== mlec Malectin in Xenopus tropicalis [A0A803JRJ4] ==

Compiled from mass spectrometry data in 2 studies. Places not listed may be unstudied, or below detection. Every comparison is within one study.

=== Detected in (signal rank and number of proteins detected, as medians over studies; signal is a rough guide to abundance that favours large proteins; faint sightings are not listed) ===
- embryo: no. 980 of 1900 (1 study)
- back skin: no. 1300 of 2100 (1 study)
- toe tip: no. 1600 of 2300 (1 study)